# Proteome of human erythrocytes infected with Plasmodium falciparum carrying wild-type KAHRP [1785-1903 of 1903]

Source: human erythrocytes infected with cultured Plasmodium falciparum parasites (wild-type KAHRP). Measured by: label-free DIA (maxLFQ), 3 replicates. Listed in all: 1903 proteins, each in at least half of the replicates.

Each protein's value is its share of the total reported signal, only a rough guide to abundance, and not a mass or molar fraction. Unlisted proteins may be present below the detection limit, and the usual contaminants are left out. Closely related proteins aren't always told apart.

| rank | symbol | name | matched species | share (ppm) | seen in |
| --- | --- | --- | --- | --- | --- |
| 1785 | PFLG_01467 | Uncharacterized protein | Plasmodium falciparum | 3.9 | 2/3 |
| 1786 | FBXL20 | F-box/LRR-repeat protein 20 | Homo sapiens | 3.9 | 3/3 |
| 1787 | PFLG_01496 | RRM domain-containing protein | Plasmodium falciparum | 3.9 | 2/3 |
| 1788 | HMGB1 | High mobility group protein B1 | Homo sapiens | 3.9 | 3/3 |
| 1789 | PIN1 | Peptidyl-prolyl cis-trans isomerase NIMA-interacting 1 | Homo sapiens | 3.9 | 3/3 |
| 1790 | MFSD2B | Sphingosine-1-phosphate transporter MFSD2B | Homo sapiens | 3.9 | 3/3 |
| 1791 | PFLG_02829 | Patatin | Plasmodium falciparum | 3.8 | 3/3 |
| 1792 | PFLG_01153 | Uncharacterized protein | Plasmodium falciparum | 3.8 | 3/3 |
| 1793 | PDE12 | 2',5'-phosphodiesterase 12 | Homo sapiens | 3.8 | 3/3 |
| 1794 | PFLG_01206 | Zinc finger transcription factor | Plasmodium falciparum | 3.8 | 2/3 |
| 1795 | PFLG_01957 | Uncharacterized protein | Plasmodium falciparum | 3.8 | 2/3 |
| 1796 | CAMP | Cathelicidin antimicrobial peptide | Homo sapiens | 3.8 | 3/3 |
| 1797 | EFNB1 | Ephrin-B1 | Homo sapiens | 3.8 | 3/3 |
| 1798 | PFLG_02903 | Uncharacterized protein | Plasmodium falciparum | 3.8 | 2/3 |
| 1799 | HDHD2 | Haloacid dehalogenase-like hydrolase domain-containing protein 2 | Homo sapiens | 3.7 | 2/3 |
| 1800 | PFLG_00564 | RAP domain-containing protein | Plasmodium falciparum | 3.7 | 3/3 |
| 1801 | PFLG_00841 | Sulfhydryl oxidase | Plasmodium falciparum | 3.7 | 3/3 |
| 1802 | SLC2A4 | Solute carrier family 2, facilitated glucose transporter member 4 | Homo sapiens | 3.6 | 3/3 |
| 1803 | PFLG_01617 | Phosphatidyl inositol glycan | Plasmodium falciparum | 3.6 | 2/3 |
| 1804 | IPO11 | Importin-11 | Homo sapiens | 3.6 | 2/3 |
| 1805 | CTAGE1 | cTAGE family member 2 | Homo sapiens | 3.6 | 3/3 |
| 1806 | PFLG_00976 | RBR-type E3 ubiquitin transferase | Plasmodium falciparum | 3.6 | 2/3 |
| 1807 | PFLG_02184 | Uncharacterized protein | Plasmodium falciparum | 3.6 | 2/3 |
| 1808 | PFLG_03107 | ATP-dependent protease | Plasmodium falciparum | 3.5 | 3/3 |
| 1809 | NAA25 | N-alpha-acetyltransferase 25, NatB auxiliary subunit | Homo sapiens | 3.5 | 3/3 |
| 1810 | PTBP1 | Polypyrimidine tract-binding protein 1 | Homo sapiens | 3.5 | 3/3 |
| 1811 | RFT1 | Man(5)GlcNAc(2)-PP-dolichol translocation protein RFT1 | Homo sapiens | 3.5 | 2/3 |
| 1812 | NOP58 | Nucleolar protein 58 | Homo sapiens | 3.5 | 3/3 |
| 1813 | PFLG_03135 | Uncharacterized protein | Plasmodium falciparum | 3.5 | 2/3 |
| 1814 | PFLG_00554 | DDB1- and CUL4-associated factor 13 | Plasmodium falciparum | 3.4 | 2/3 |
| 1815 | PFLG_00570 | Uncharacterized protein | Plasmodium falciparum | 3.4 | 2/3 |
| 1816 | DHX15 | ATP-dependent RNA helicase DHX15 | Homo sapiens | 3.3 | 3/3 |
| 1817 | PFLG_01343 | WD domain-containing protein | Plasmodium falciparum | 3.3 | 2/3 |
| 1818 | PFLG_00720 | Elongation factor Tu | Plasmodium falciparum | 3.3 | 2/3 |
| 1819 | PFLG_00695 | Uncharacterized protein | Plasmodium falciparum | 3.3 | 3/3 |
| 1820 | TMCC2 | Transmembrane and coiled-coil domains protein 2 | Homo sapiens | 3.3 | 2/3 |
| 1821 | PAFAH1B2 | Platelet-activating factor acetylhydrolase IB subunit alpha2 | Homo sapiens | 3.2 | 2/3 |
| 1822 | TNPO1 | Transportin-1 | Homo sapiens | 3.2 | 2/3 |
| 1823 | RPS16 | Small ribosomal subunit protein uS9 | Homo sapiens | 3.2 | 2/3 |
| 1824 | PFLG_00377 | DNA polymerase II subunit 2 | Plasmodium falciparum | 3.2 | 2/3 |
| 1825 | HBE1 | Hemoglobin subunit epsilon | Homo sapiens | 3.1 | 3/3 |
| 1826 | PFLG_02804 | Uncharacterized protein | Plasmodium falciparum | 3 | 2/3 |
| 1827 | DLG1 | Disks large homolog 1 | Homo sapiens | 3 | 2/3 |
| 1828 | PFLG_01714 | Trafficking protein particle complex subunit 8 | Plasmodium falciparum | 3 | 2/3 |
| 1829 | MYL4 | Myosin light chain 4 | Homo sapiens | 3 | 2/3 |
| 1830 | PFLG_02155 | Uncharacterized protein | Plasmodium falciparum | 3 | 3/3 |
| 1831 | PFLG_00733 | Chromatin assembly factor 1 p55 subunit | Plasmodium falciparum | 3 | 2/3 |
| 1832 | PFLG_01766 | Uncharacterized protein | Plasmodium falciparum | 2.9 | 2/3 |
| 1833 | PFLG_02767 | Uncharacterized protein | Plasmodium falciparum | 2.9 | 2/3 |
| 1834 | C8B | Complement component C8 beta chain | Homo sapiens | 2.9 | 2/3 |
| 1835 | PHB2 | Prohibitin-2 | Homo sapiens | 2.9 | 2/3 |
| 1836 | ATP7B | Copper-transporting ATPase 2 | Homo sapiens | 2.9 | 3/3 |
| 1837 | ANKFY1 | Rabankyrin-5 | Homo sapiens | 2.8 | 2/3 |
| 1838 | ARF4 | ADP-ribosylation factor 4 | Homo sapiens | 2.8 | 2/3 |
| 1839 | CTDSP1 | Carboxy-terminal domain RNA polymerase II polypeptide A small phosphatase 1 | Homo sapiens | 2.8 | 2/3 |
| 1840 | PFLG_03038 | Uncharacterized protein | Plasmodium falciparum | 2.8 | 3/3 |
| 1841 | PRKAR1B | cAMP-dependent protein kinase type I-beta regulatory subunit | Homo sapiens | 2.7 | 3/3 |
| 1842 | VDAC3 | Non-selective voltage-gated ion channel VDAC3 | Homo sapiens | 2.7 | 3/3 |
| 1843 | PFLG_00837 | Histone acetyltransferase subunit NuA4 | Plasmodium falciparum | 2.6 | 2/3 |
| 1844 | KDELR2 | ER lumen protein-retaining receptor 2 | Homo sapiens | 2.6 | 2/3 |
| 1845 | PFLG_01636 | Uncharacterized protein | Plasmodium falciparum | 2.6 | 2/3 |
| 1846 | TMC8 | Transmembrane channel-like protein 8 | Homo sapiens | 2.6 | 2/3 |
| 1847 | PFLG_01243 | Uncharacterized protein | Plasmodium falciparum | 2.5 | 3/3 |
| 1848 | PFLG_02791 | RNA helicase | Plasmodium falciparum | 2.5 | 2/3 |
| 1849 | PFLG_01342 | Haloacid dehalogenase | Plasmodium falciparum | 2.5 | 2/3 |
| 1850 | PFLG_02588 | Uncharacterized protein | Plasmodium falciparum | 2.5 | 2/3 |
| 1851 | RPL36A/RPL36AL | Large ribosomal subunit protein eL42 | Homo sapiens | 2.5 | 3/3 |
| 1852 | AP1M1 | AP-1 complex subunit mu-1 | Homo sapiens | 2.5 | 2/3 |
| 1853 | PFLG_02043 | PNPLA domain-containing protein | Plasmodium falciparum | 2.4 | 2/3 |
| 1854 | PFLG_04502 | Cytochrome b | Plasmodium falciparum | 2.4 | 2/3 |
| 1855 | DDX18 | ATP-dependent RNA helicase DDX18 | Homo sapiens | 2.3 | 2/3 |
| 1856 | RPS6KA3 | Ribosomal protein S6 kinase alpha-3 | Homo sapiens | 2.3 | 2/3 |
| 1857 | PFLG_03004 | Uncharacterized protein | Plasmodium falciparum | 2.3 | 2/3 |
| 1858 | COLGALT1 | Procollagen galactosyltransferase 1 | Homo sapiens | 2.3 | 2/3 |
| 1859 | PFLG_01435 | RNase NYN domain-containing protein | Plasmodium falciparum | 2.3 | 2/3 |
| 1860 | PFLG_00942 | Uncharacterized protein | Plasmodium falciparum | 2.3 | 3/3 |
| 1861 | STRADB | STE20-related kinase adapter protein beta | Homo sapiens | 2.3 | 2/3 |
| 1862 | UBAC1 | Ubiquitin-associated domain-containing protein 1 | Homo sapiens | 2.3 | 2/3 |
| 1863 | CC2D1A | Coiled-coil and C2 domain-containing protein 1A | Homo sapiens | 2.3 | 3/3 |
| 1864 | PFLG_00480 | Uncharacterized protein | Plasmodium falciparum | 2.3 | 3/3 |
| 1865 | IGFALS | Insulin-like growth factor-binding protein complex acid labile subunit | Homo sapiens | 2.3 | 2/3 |
| 1866 | PFLG_02700 | Arginase | Plasmodium falciparum | 2.2 | 2/3 |
| 1867 | HARS1 | Histidine--tRNA ligase, cytoplasmic | Homo sapiens | 2.2 | 2/3 |
| 1868 | BCL2L1 | Bcl-2-like protein 1 | Homo sapiens | 2.2 | 3/3 |
| 1869 | PFLG_01760 | PI3K/PI4K catalytic domain-containing protein | Plasmodium falciparum | 2.2 | 2/3 |
| 1870 | PFLG_02893 | Transcription factor 25 | Plasmodium falciparum | 2.1 | 2/3 |
| 1871 | PFLG_00332 | Uncharacterized protein | Plasmodium falciparum | 2.1 | 3/3 |
| 1872 | ANXA6 | Annexin A6 | Homo sapiens | 2.1 | 2/3 |
| 1873 | PFLG_00930 | Asparagine-rich protein | Plasmodium falciparum | 2.1 | 2/3 |
| 1874 | PFLG_02872 | Uncharacterized protein | Plasmodium falciparum | 2 | 2/3 |
| 1875 | PFLG_01067 | Condensin complex subunit 1 C-terminal domain-containing protein | Plasmodium falciparum | 2 | 2/3 |
| 1876 | PFLG_01315 | Uncharacterized protein | Plasmodium falciparum | 2 | 2/3 |
| 1877 | PPP6C | Serine/threonine-protein phosphatase 6 catalytic subunit | Homo sapiens | 2 | 3/3 |
| 1878 | SEPTIN6 | Septin-6 | Homo sapiens | 2 | 3/3 |
| 1879 | PFLG_02927 | Uncharacterized protein | Plasmodium falciparum | 1.8 | 2/3 |
| 1880 | PFLG_03093 | Uncharacterized protein | Plasmodium falciparum | 1.8 | 2/3 |
| 1881 | RAP2A | Ras-related protein Rap-2a | Homo sapiens | 1.8 | 3/3 |
| 1882 | TMPPE | Transmembrane protein with metallophosphoesterase domain | Homo sapiens | 1.7 | 3/3 |
| 1883 | AKR1E2 | 1,5-anhydro-D-fructose reductase | Homo sapiens | 1.7 | 3/3 |
| 1884 | PFLG_02242 | Actin | Plasmodium falciparum | 1.7 | 2/3 |
| 1885 | PFLG_00478 | Uncharacterized protein | Plasmodium falciparum | 1.6 | 2/3 |
| 1886 | PFLG_03130 | 3'-5' exonuclease domain-containing protein | Plasmodium falciparum | 1.6 | 2/3 |
| 1887 | CUL4A | Cullin-4A | Homo sapiens | 1.6 | 2/3 |
| 1888 | DHRS2 | Dehydrogenase/reductase SDR family member 2, mitochondrial | Homo sapiens | 1.4 | 2/3 |
| 1889 | PFLG_02372 | glutamine--fructose-6-phosphate transaminase (isomerizing) | Plasmodium falciparum | 1.4 | 2/3 |
| 1890 | FLNB/FLNA/FLNC | Filamin-B | Homo sapiens | 1.4 | 2/3 |
| 1891 | PFLG_02765 | RING-type domain-containing protein | Plasmodium falciparum | 1.3 | 2/3 |
| 1892 | PFLG_01052 | Uncharacterized protein | Plasmodium falciparum | 1.3 | 2/3 |
| 1893 | PFLG_01645 | FMR1-interacting protein 1 conserved domain-containing protein | Plasmodium falciparum | 1.2 | 2/3 |
| 1894 | HNRNPA3 | Heterogeneous nuclear ribonucleoprotein A3 | Homo sapiens | 1.2 | 3/3 |
| 1895 | PFLG_00667 | Uncharacterized protein | Plasmodium falciparum | 1.2 | 2/3 |
| 1896 | STX18 | Syntaxin-18 | Homo sapiens | 1.1 | 3/3 |
| 1897 | EBP | 3-beta-hydroxysteroid-Delta(8),Delta(7)-isomerase | Homo sapiens | 1 | 3/3 |
| 1898 | ATP11B | Phospholipid-transporting ATPase IF | Homo sapiens | 1 | 2/3 |
| 1899 | GAK | Cyclin-G-associated kinase | Homo sapiens | 0.92 | 3/3 |
| 1900 | H2AC4/H2AC25/H2AC6 | Histone H2A type 1-B/E | Homo sapiens | 0.88 | 3/3 |
| 1901 | PFLG_00505 | Uncharacterized protein | Plasmodium falciparum | 0.77 | 2/3 |
| 1902 | PFLG_02220 | AVL9/DENND6 domain-containing protein | Plasmodium falciparum | 0.73 | 2/3 |
| 1903 | DDX3X/DDX3Y | ATP-dependent RNA helicase DDX3X | Homo sapiens | 0.52 | 2/3 |